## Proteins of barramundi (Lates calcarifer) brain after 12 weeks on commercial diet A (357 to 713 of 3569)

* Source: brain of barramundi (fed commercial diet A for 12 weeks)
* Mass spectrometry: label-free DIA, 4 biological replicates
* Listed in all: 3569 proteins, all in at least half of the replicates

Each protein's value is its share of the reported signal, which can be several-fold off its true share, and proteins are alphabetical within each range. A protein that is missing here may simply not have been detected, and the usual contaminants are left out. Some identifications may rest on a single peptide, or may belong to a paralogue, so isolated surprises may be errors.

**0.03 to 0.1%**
gene or accession	protein name
A0A4W6BUP6	Calsequestrin
A0A4W6C1S5	Calcium-transporting ATPase (EC 7.2.2.10)
A0A4W6CC07	B30.2/SPRY domain-containing protein
A0A4W6CNM0	Amphiphysin
A0A4W6EPC0	Ig-like domain-containing protein
A0A4W6EUY7	Epoxide hydrolase 2, cytoplasmic
A0A4W6F2B9	MAP2/Tau projection domain-containing protein
A0A4W6F3Z7	RAB11B, member RAS oncogene family, b
A0A4W6FHZ2	Contactin 1
A0A4W6G147	Serpin B6
ADD1	Adducin 1 (alpha)
AFG3L2	AFG3-like AAA ATPase 2 (AFG3-like protein 2 isoform X1)
ALDH9A1	Aldehyde dehydrogenase 9 family, member A1a, tandem duplicate 1
arhgap1	Rho GTPase-activating protein 1
atp5f1e	ATP synthase F1 subunit epsilon (ATP synthase subunit epsilon, mitochondrial)
atp6ap1a	ATPase H+ transporting accessory protein 1a
atp6v1e1b	ATPase H+ transporting V1 subunit E1b (V-type proton ATPase subunit E 1)
cadpsb	Ca2+-dependent activator protein for secretion b (Calcium-dependent secretion activator 1 isoform X5)
CAPZA2	F-actin-capping protein subunit alpha
CCT3	T-complex protein 1 subunit gamma
CFL2	Cofilin-2
CKMT1A	Creatine kinase U-type, mitochondrial (EC 2.7.3.2) (Acidic-type mitochondrial creatine kinase) (Ubiquitous mitochondrial creatine kinase)
CLTCL1	Clathrin heavy chain
CYFIP2	Cytoplasmic FMR1-interacting protein
ECHS1	Enoyl-CoA hydratase, mitochondrial (EC 4.2.1.17) (EC 5.3.3.8) (Enoyl-CoA hydratase 1) (Short-chain enoyl-CoA hydratase)
EIF4A3	RNA helicase (EC 3.6.4.13)
FARSB	Elongation factor 1-beta (EC 6.1.1.20) (Phenylalanine--tRNA ligase beta subunit) (Phenylalanyl-tRNA synthetase beta subunit)
FH	Fumarate hydratase, mitochondrial (EC 4.2.1.2)
fshb	Gonadotropin subunit beta-1
GAD1	Glutamate decarboxylase 1 isoform X1 (Glutamate decarboxylase 1b)
GDI2	Rab GDP dissociation inhibitor
GMPR	GMP reductase (GMPR) (EC 1.7.1.7) (Guanosine 5'-monophosphate oxidoreductase) (Guanosine monophosphate reductase)
IDH3B	Isocitrate dehydrogenase
LOC108878177	Uncharacterized protein LOC108878177
LOC108878236	Thyroxine-binding globulin (Serpin A7) (T4-binding globulin)
LOC108882765	Rho guanine nucleotide exchange factor 9 (Collybistin) (Rac/Cdc42 guanine nucleotide exchange factor 9)
LOC108892779	Saxitoxin and tetrodotoxin-binding protein 1
LOC108898284	Serpin B6
LOC108898591	Ferritin
LUM	Lumican
MAG	Myelin associated glycoprotein (Myelin-associated glycoprotein isoform X1)
MARCKS	Myristoylated alanine-rich C-kinase substrate
MT1H	Metallothionein
NCAM1	Neural cell adhesion molecule 1a
NDUFV1	NADH dehydrogenase [ubiquinone] flavoprotein 1, mitochondrial (EC 7.1.1.2)
neff2	Neurofilament light polypeptide (Si:dkey-33c12.3)
NPTN	Neuroplastin a (Neuroplastin isoform X1)
OGDH	2-oxoglutarate dehydrogenase complex component E1
RACK1	Small ribosomal subunit protein RACK1
RPL5	60S ribosomal protein L5 isoform X1 (Ribosomal protein L5b)
SCRN2	Secernin-2
SLC25A11	Mitochondrial 2-oxoglutarate/malate carrier protein (Solute carrier family 25 member 11)
slc2a3a	Solute carrier family 2 member 3a (Solute carrier family 2, facilitated glucose transporter member 3a)
SYNJ1	phosphoinositide 5-phosphatase (EC 3.1.3.36)
TNR	Tenascin R (restrictin, janusin)
TOMM70	Mitochondrial import receptor subunit TOM70 (Translocase of outer mitochondrial membrane 70 homolog A (S. cerevisiae))
TXNL1	Thioredoxin-like 1
WDR1	WD repeat domain 1 (WD repeat-containing protein 1)

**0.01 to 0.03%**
gene or accession	name
A0A4W6BN96	Si:ch211-103n10.5
A0A4W6BX77	Purkinje cell protein 4 like 1
A0A4W6BZ05	Immunoglobulin subtype domain-containing protein
A0A4W6CFB0	Ig-like domain-containing protein
A0A4W6CH62	NACHT domain-containing protein
A0A4W6CID2	Synaptotagmin
A0A4W6CL88	Zwilling A
A0A4W6CM37	Anion exchange protein
A0A4W6CQ97	ADP-ribosylation factor
A0A4W6CQS9	Chondroitin sulfate proteoglycan 5b
A0A4W6CS10	von Willebrand factor A domain-containing protein 5A-like
A0A4W6CUV3	Calcium-transporting ATPase (EC 7.2.2.10)
A0A4W6D1E6	Histone H4
A0A4W6DBP5	Diacylglycerol kinase (DAG kinase) (EC 2.7.1.107)
A0A4W6DFV5	Zinc finger piccolo-type domain-containing protein
A0A4W6DIN1	Interferon-induced GTP-binding protein Mx (EC 3.6.5.5) (Interferon-inducible Mx protein)
A0A4W6DJZ8	Hemopexin a
A0A4W6DQ31	Uncharacterized protein
A0A4W6DU43	Prothrombin (EC 3.4.21.5) (Coagulation factor II)
A0A4W6DWZ6	Filamin A
A0A4W6DZA3	Leucine-rich glioma-inactivated protein 1
A0A4W6E6U9	Neurocan b
A0A4W6E784	Actin related protein 3B
A0A4W6EBS3	Serine/threonine-protein phosphatase (EC 3.1.3.16)
A0A4W6EHX0	Serpin domain-containing protein
A0A4W6EKP7	Dynein heavy chain C-terminal domain-containing protein
A0A4W6EMK6	Ig-like domain-containing protein
A0A4W6ERJ2	Fibrinogen gamma chain
A0A4W6F481	Microtubule-associated protein
A0A4W6F4A8	Cytochrome c oxidase subunit (Cytochrome c oxidase polypeptide VIa)
A0A4W6F4X4	Thymosin beta
A0A4W6F6V9	Apolipoprotein Bb, tandem duplicate 1
A0A4W6FDP4	Uncharacterized protein
A0A4W6FGQ8	Activated leukocyte cell adhesion molecule b
A0A4W6FK16	LIM and SH3 domain protein 1
A0A4W6FMS2	Sushi domain-containing protein
A0A4W6FMS8	Ig-like domain-containing protein
A0A4W6FVN3	Calcium-transporting ATPase (EC 7.2.2.10)
A0A4W6FWQ0	Paralemmin-1 (Paralemmin)
A0A4W6G176	Serpin B6
A0A4W6G3Q6	Aldo-keto reductase family 1, member B1 (aldose reductase), tandem duplicate 1
A0A4W6G3Y4	Rabphilin 3A
A0A4W6G902	Anaphylatoxin-like domain-containing protein
A0A4W6GCP4	Guanine nucleotide-binding protein subunit alpha
AAK1	AP2 associated kinase 1 (AP2-associated protein kinase 1 isoform X1)
ABAT	4-aminobutyrate aminotransferase, mitochondrial
ACAA2	Acetyl-CoA acyltransferase 2
ACADM	Medium-chain specific acyl-CoA dehydrogenase, mitochondrial (EC 1.3.8.7)
acbd7	Acyl-CoA-binding domain-containing protein 7 isoform X2
ACLY	ATP-citrate synthase (EC 2.3.3.8) (ATP-citrate (pro-S-)-lyase) (Citrate cleavage enzyme)
ACSBG1	Long-chain-fatty-acid--CoA ligase ACSBG1 (EC 6.2.1.3) (Acyl-CoA synthetase bubblegum family member 1)
acsl6	Arachidonate--CoA ligase (EC 6.2.1.15) (EC 6.2.1.3)
ACTN4	Actinin alpha 4
ADCYAP1	Adenylate cyclase activating polypeptide 1b
AGMAT	Agmatine ureohydrolase (agmatinase)
AGO3	Argonaute RISC catalytic component 3b
AHCY	Adenosylhomocysteinase
AHCYL2	Adenosylhomocysteinase like 2b
ALDH1A2	Aldehyde dehydrogenase 1 family, member A2
ALDH4A1	Multifunctional fusion protein
AMPD2	AMP deaminase (EC 3.5.4.6)
ANK2	Ankyrin 2
ANXA1	Annexin
anxa13l	Annexin
apoa4b.2	Apolipoprotein A-IV b, tandem duplicate 2
APPL2	Adaptor protein, phosphotyrosine interaction, PH domain and leucine zipper containing 2
ARFIP2	ADP-ribosylation factor interacting protein 2b (Arfaptin-2b isoform X3)
ATIC	Bifunctional purine biosynthesis protein ATIC (EC 2.1.2.3) (EC 3.5.4.10) (AICAR transformylase/inosine monophosphate cyclohydrolase)
ATP5PD	ATP synthase subunit d, mitochondrial
ATP6V1C1	V-type proton ATPase subunit C
AUH	AU RNA binding protein/enoyl-CoA hydratase (Methylglutaconyl-CoA hydratase, mitochondrial)
BCAT2	Branched-chain-amino-acid aminotransferase (EC 2.6.1.42)
BIN1	Bridging integrator 1 (Myc box-dependent-interacting protein 1 isoform X1)
BTD	Biotinidase (EC 3.5.1.12)
CA8	Carbonic anhydrase VIII (Carbonic anhydrase-related protein isoform X1)
CACNA2D2	Calcium voltage-gated channel auxiliary subunit alpha2delta 2
CADM4	Cell adhesion molecule 4
cahz	Carbonic anhydrase (EC 4.2.1.1)
CAND1	Cullin-associated NEDD8-dissociated protein 1 (Cullin-associated and neddylation-dissociated 1)
CAPN11	Calpain 1, (mu/I) large subunit a (Calpain-1 catalytic subunit)
capns1a	Calpain, small subunit 1 b
CAPZB	F-actin-capping protein subunit beta
CCT7	T-complex protein 1 subunit eta (TCP-1-eta) (CCT-eta)
CCT8	T-complex protein 1 subunit theta (CCT-theta)
CGA	Glycoprotein hormones alpha chain
ckmb	creatine kinase (EC 2.7.3.2)
CLASP2	Cytoplasmic linker associated protein 2
cldnk	Claudin
CLTA	Clathrin light chain
cmpk	UMP-CMP kinase
cnp	2',3'-cyclic-nucleotide 3'-phosphodiesterase (EC 3.1.4.37)
CNRIP1	Cannabinoid receptor interacting protein 1a
COX4I2	Cytochrome c oxidase subunit 4
COX5A	Cytochrome c oxidase subunit 5A, mitochondrial (Cytochrome c oxidase polypeptide Va)
CPLX1	Complexin-1
CPNE1	Copine I
CPNE7	Copine-7
CPT1A	Carnitine palmitoyltransferase 1A
CYB5R3	NADH-cytochrome b5 reductase (EC 1.6.2.2)
DARS1	Aspartate--tRNA ligase, cytoplasmic (EC 6.1.1.12)
DDX39B	RNA helicase (EC 3.6.4.13)
DIRAS1	DIRAS family, GTP-binding RAS-like 1b (GTP-binding protein Di-Ras1b)
DLST	Dihydrolipoyllysine-residue succinyltransferase component of 2-oxoglutarate dehydrogenase complex, mitochondrial
DMXL1	Dmx like 1
dnajc5aa	DnaJ homolog subfamily C member 5 (Cysteine string protein)
DNM1L	Dynamin-1-like protein (EC 3.6.5.5) (Interferon-induced GTP-binding protein Mx) (Interferon-inducible Mx protein)
DYNC1I1	Dynein cytoplasmic 1 intermediate chain 1
DYNC1LI1	Dynein light intermediate chain
E7DRM9	Superoxide dismutase I
EEF1B2	Elongation factor 1-beta
efcab7	Phosphoglucomutase-1
EIF2S1	Eukaryotic translation initiation factor 2 subunit 1 (Eukaryotic translation initiation factor 2 subunit alpha)
EIF3B	Eukaryotic translation initiation factor 3 subunit B (eIF3b) (Eukaryotic translation initiation factor 3 subunit 9) (eIF-3-eta)
EIF3S8	Eukaryotic translation initiation factor 3 subunit C (eIF3c) (Eukaryotic translation initiation factor 3 subunit 8)
EIF4A2	RNA helicase (EC 3.6.4.13)
EIF4B	Eukaryotic translation initiation factor 4Ba isoform X1 (Eukaryotic translation initiation factor 4Bb)
EPRS1	Glutamyl-prolyl-tRNA synthetase 1
ESD	S-formylglutathione hydrolase (EC 3.1.2.12) (Esterase D)
ETFA	Electron transfer flavoprotein subunit alpha (Alpha-ETF)
fam49al	Family with sequence similarity 49 member A, like
G6PD	Glucose-6-phosphate 1-dehydrogenase (EC 1.1.1.49)
GAD2	Glutamate decarboxylase 2 (EC 4.1.1.15) (65 kDa glutamic acid decarboxylase) (Glutamate decarboxylase 65 kDa isoform)
GAPVD1	GTPase activating protein and VPS9 domains 1 (GTPase-activating protein and VPS9 domain-containing protein 1 isoform X1)
GARS1	Glycine--tRNA ligase (EC 6.1.1.14) (Diadenosine tetraphosphate synthetase)
GCA	Grancalcin
gh1	Somatotropin (Growth hormone)
GLO1	Lactoylglutathione lyase (EC 4.4.1.5) (Glyoxalase I)
GLOD4	Glyoxalase domain containing 4 (Glyoxalase domain-containing protein 4)
glsb	glutaminase (EC 3.5.1.2)
GMFB	Glia maturation factor
gnai1	Guanine nucleotide-binding protein G(i) subunit alpha-1 (Adenylate cyclase-inhibiting G alpha protein)
GNAS	Guanine nucleotide-binding protein G(s) subunit alpha (Adenylate cyclase-stimulating G alpha protein)
GRM1	Glutamate metabotropic receptor 1
GSK3B	Glycogen synthase kinase-3 beta (EC 2.7.11.26)
GSN	Gelsolin (ADF) (Actin-depolymerizing factor)
GSTM3	glutathione transferase (EC 2.5.1.18)
H1-0	H1.0 linker histone
HADHA	enoyl-CoA hydratase (EC 4.2.1.17)
HADHB	Trifunctional enzyme subunit beta, mitochondrial (EC 2.3.1.155) (EC 2.3.1.16) (TP-beta)
hbae5	Hemoglobin, alpha embryonic 5
HECW1	HECT-type E3 ubiquitin transferase (EC 2.3.2.26)
HIBADH	3-hydroxyisobutyrate dehydrogenase (HIBADH) (EC 1.1.1.31)
hp	Haptoglobin
HSD17B10	3-hydroxyacyl-CoA dehydrogenase type-2 (Hydroxysteroid (17-beta) dehydrogenase 10)
HSDL1	Hydroxysteroid dehydrogenase like 1
HSDL2	Hydroxysteroid dehydrogenase-like protein 2
HSP90AB1	Heat shock protein 90, alpha (cytosolic), class B member 1
HSPA4L	Heat shock protein family A (Hsp70) member 4 like
HSPA5	Endoplasmic reticulum chaperone BIP
HSPA9	Stress-70 protein, mitochondrial (75 kDa glucose-regulated protein) (Heat shock 70 kDa protein 9)
IDH3G	Isocitrate dehydrogenase
IMMT	MICOS complex subunit MIC60 (Mitofilin)
KPNB1	Importin subunit beta-1 (Karyopherin (importin) beta 1)
KRAS	GTPase KRas isoform X2 (V-Ki-ras2 Kirsten rat sarcoma viral oncogene homolog)
LANCL1	Glutathione S-transferase LANCL1 (EC 2.5.1.18) (LanC-like protein 1)
LANCL2	LanC lantibiotic synthetase component C-like 2 (bacterial) (LanC-like protein 2)
LOC108873292	Actin-related protein 2
LOC108879095	GTP-binding protein REM 2
LOC108879747	ADP-ribosylation factor-like 8A (ADP-ribosylation factor-like protein 8A)
LOC108881730	Cystatin-B
LOC108882939	calcium/calmodulin-dependent protein kinase (EC 2.7.11.17)
LOC108883563	Calcium-binding mitochondrial carrier protein SCaMC-1
LOC108884139	peptidylprolyl isomerase (EC 5.2.1.8)
LOC108885940	Protein S100 (S100 calcium-binding protein)
LOC108886517	Transforming protein RhoA
LOC108889567	thiopurine S-methyltransferase (EC 2.1.1.67)
LOC108891179	Complement C1q tumor necrosis factor-related protein 3 isoform X1
LOC108891918	14-3-3 protein epsilon isoform X1
LOC108892379	4F2 cell-surface antigen heavy chain (Solute carrier family 3 member 2b)
LOC108893578	C3/C5 convertase
LOC108893946	Neuronal migration protein doublecortin
LOC108894558	Alpha-2-macroglobulin isoform X1
LOC108895834	Alpha-1-antitrypsin homolog
LOC108901130	C1q domain-containing protein
LOC108901470	Cytochrome c oxidase subunit 6C (Cytochrome c oxidase polypeptide VIc)
lsamp	Limbic system-associated membrane protein isoform X1
MACROH2A2	MacroH2A.2 histone
MAP1B	Microtubule associated protein 1B
MAP2K1	Dual specificity mitogen-activated protein kinase kinase 1 (EC 2.7.12.2) (ERK activator kinase 1) (MAPK/ERK kinase 1)
map4l	Microtubule-associated protein
MAPRE2	Microtubule-associated protein RP/EB family member 2 isoform X1 (Microtubule-associated protein, RP/EB family, member 2)
marcksl1b	MARCKS-like 1b (MARCKS-related protein 1-B)
MAT2A	S-adenosylmethionine synthase (EC 2.5.1.6)
MATN4	Matrilin 4
MDK	Midkine (MK)
ME3	Malic enzyme
MGRN1	E3 ubiquitin-protein ligase (EC 2.3.2.27) (RING-type E3 ubiquitin transferase)
MYG1	Myg1 exonuclease (UPF0160 protein MYG1, mitochondrial isoform X1)
MYL1	Myosin, light polypeptide 3, skeletal muscle
MYL11	Myosin light chain, phosphorylatable, fast skeletal muscle a
myl6	Myosin light polypeptide 6
NARS1	Asparagine--tRNA ligase, cytoplasmic (EC 6.1.1.22) (Asparaginyl-tRNA synthetase)
nccrp1	F-box only protein 50 (P1, F-box associated domain containing)
NCKAP1	Nck-associated protein 1
NDRG1	N-myc downstream regulated 1a (Protein NDRG1a)
NDRG3	Ndrg family member 3a (Protein NDRG3a isoform X1)
NDUFA10	NADH dehydrogenase [ubiquinone] 1 alpha subcomplex subunit 10, mitochondrial
NDUFS3	NADH dehydrogenase [ubiquinone] iron-sulfur protein 3, mitochondrial (Complex I-30kD) (NADH-ubiquinone oxidoreductase 30 kDa subunit)
NDUFV2	NADH dehydrogenase [ubiquinone] flavoprotein 2, mitochondrial (NADH-ubiquinone oxidoreductase 24 kDa subunit)
NECAB2	N-terminal EF-hand calcium binding protein 2
NIPSNAP2	Nipsnap homolog 2
NIT2	omega-amidase (EC 3.5.1.3) (Nitrilase homolog 2)
NRBP2	Nuclear receptor binding protein 2b
OPA1	Dynamin-like GTPase OPA1, mitochondrial (EC 3.6.5.5)
P4HB	Protein disulfide-isomerase (EC 5.3.4.1)
palm1b	Paralemmin-1 (Paralemmin)
PARK7	protein deglycase (EC 3.5.1.124) (Maillard deglycase) (Parkinsonism-associated deglycase)
PC	Pyruvate carboxylase (EC 6.4.1.1)
PDIA6	Protein disulfide-isomerase A6 (EC 5.3.4.1)
PHB2	Prohibitin
PHGDH	D-3-phosphoglycerate dehydrogenase (EC 1.1.1.95)
PHYHIPL	Phytanoyl-CoA 2-hydroxylase interacting protein-like a (Phytanoyl-CoA hydroxylase-interacting protein-like isoform X1)
PITPNM2	Membrane-associated phosphatidylinositol transfer protein 2 isoform X2 (Phosphatidylinositol transfer protein membrane associated 2)
PPIB	Peptidyl-prolyl cis-trans isomerase (PPIase) (EC 5.2.1.8)
PPM1A	Protein phosphatase 1A isoform X2 (Protein phosphatase, Mg2+/Mn2+ dependent 1A)
ppp1r7	Protein phosphatase 1 regulatory subunit 7 (Protein phosphatase 1 regulatory subunit 22)
PPP2R5D	Serine/threonine protein phosphatase 2A regulatory subunit
PRDX3	Thioredoxin-dependent peroxide reductase, mitochondrial (EC 1.11.1.24) (Thioredoxin-dependent peroxiredoxin 3)
prkacaa	cAMP-dependent protein kinase catalytic subunit alpha (EC 2.7.11.11)
PRKCB	Protein kinase C (EC 2.7.11.13)
PRPH	Peripherin
PSAT1	Phosphoserine aminotransferase (EC 2.6.1.52)
PSMA5	Proteasome subunit alpha type
psma6b	Proteasome subunit alpha type
PSMB1	Proteasome subunit beta
PSMB6	Proteasome subunit beta
PSMC1	Proteasome 26S subunit, ATPase 1a (Proteasome 26S subunit, ATPase 1b isoform X1) (Proteasome 26S subunit, ATPase 1b isoform X2)
PSMC2	26S proteasome regulatory subunit 7 (26S proteasome AAA-ATPase subunit RPT1) (Proteasome 26S subunit ATPase 2)
pvalb3	Parvalbumin
RAB3C	Ras-related protein Rab-3
RAB5C	RAB5C, member RAS oncogene family (Ras-related protein Rab-5C)
RAB9A	RAB9A, member RAS oncogene family (Ras-related protein Rab-9A)
RABL3	RAB, member of RAS onco family-like 3
RAC3	Rac family small GTPase 3b (Ras-related C3 botulinum toxin substrate 3 isoform X2)
RALB	RAS like proto-oncogene B (Ras-related protein Ral-B)
RAP1GDS1	Rap1 GTPase-GDP dissociation stimulator 1
RAP2B	small monomeric GTPase (EC 3.6.5.2)
RBBP5	Retinoblastoma binding protein 5
RDH13	Retinol dehydrogenase 13
rgs6	Regulator of G protein signaling 6
RPL11	Large ribosomal subunit protein uL5 (60S ribosomal protein L11)
RPL18A	Large ribosomal subunit protein eL20 (60S ribosomal protein L18a)
RPL26L1	Ribosomal protein L26
RPL3	Large ribosomal subunit protein uL3 (60S ribosomal protein L3)
RPL31	Large ribosomal subunit protein eL31 (60S ribosomal protein L31)
RPL34	Large ribosomal subunit protein eL34 (60S ribosomal protein L34)
RPL35A	Large ribosomal subunit protein eL33 (60S ribosomal protein L35a)
RPL6	Large ribosomal subunit protein eL6 (60S ribosomal protein L6)
RPL8	Large ribosomal subunit protein uL2 (60S ribosomal protein L8)
RPS12	40S ribosomal protein S12
RPS15A	Small ribosomal subunit protein uS8 (40S ribosomal protein S15a)
RPS2	Small ribosomal subunit protein uS5 (40S ribosomal protein S2)
RPS21	40S ribosomal protein S21
RPS8	40S ribosomal protein S8
RPSA2	Small ribosomal subunit protein uS2
RRAS2	RAS related 2 (Ras-related protein R-Ras2 isoform X1)
RUFY2	RUN and FYVE domain containing 2 (RUN and FYVE domain-containing protein 2 isoform X1)
RUFY3	RUN and FYVE domain containing 3
SCAMP5	Secretory carrier-associated membrane protein (Secretory carrier membrane protein)
SCCPDH	Saccharopine dehydrogenase-like oxidoreductase
SDHB	Succinate dehydrogenase [ubiquinone] iron-sulfur subunit, mitochondrial (EC 1.3.5.1)
SEPTIN8	Septin
SHMT2	Serine hydroxymethyltransferase (EC 2.1.2.1)
si:ch211-137a8.4	Si:ch211-137a8.4
SLC17A7	Vesicular glutamate transporter 1 (Solute carrier family 17 member 7)
SLC25A12	Solute carrier family 25 member 12
SLC38A3	Sodium-coupled neutral amino acid transporter 3 isoform X1 (Solute carrier family 38 member 3a)
SLC3A2	4F2 cell-surface antigen heavy chain (Solute carrier family 3 member 2a)
SLC4A4	Anion exchange protein
SLC6A17	Transporter
SLC8A1	Sodium/calcium exchanger 1b isoform X1 (Solute carrier family 8 member 1b)
SNAP91	Synaptosome associated protein 91
SND1	Staphylococcal nuclease domain-containing protein (EC 3.1.31.1)
SOD2	Superoxide dismutase
SPTBN2	Spectrin beta chain
SRSF6	Serine and arginine rich splicing factor 6a
STT3A	Dolichyl-diphosphooligosaccharide--protein glycosyltransferase subunit STT3A (EC 2.4.99.18)
STXBP5	Syntaxin binding protein 5 (Syntaxin-binding protein 5 isoform X2)
SUCLG1	Succinate--CoA ligase
sult2st3	Sulfotransferase (EC 2.8.2.-)
TAGLN3	Transgelin
TBC1D24	TBC1 domain family member 24
TBCB	Tubulin folding cofactor B
TGM2	Protein-glutamine gamma-glutamyltransferase 2
THRAP3	Thyroid hormone receptor associated protein 3 (Thyroid hormone receptor-associated protein 3 isoform X1)
TNNT3	Troponin T type 3a (skeletal, fast)
TNPO2	Transportin-2
TOM1L2	TOM1-like protein 2 isoform X3 (Target of myb1 like 2 membrane trafficking protein)
TPRG1L	Tumor protein p63 regulated 1 like (Tumor protein p63-regulated gene 1-like protein)
TSPAN2	Tetraspanin 2a
TST	Sulfurtransferase
TTYH3	Protein tweety homolog
ube2nb	Ubiquitin-conjugating enzyme E2Nb
UBE2V2	Ubiquitin-conjugating enzyme E2 variant 2
UFC1	Ubiquitin-fold modifier-conjugating enzyme 1
USP14	Ubiquitin carboxyl-terminal hydrolase (EC 3.4.19.12)
vamp2	Vesicle-associated membrane protein 2
VPS35	Vacuolar protein sorting-associated protein 35
WDR7	WD repeat domain 7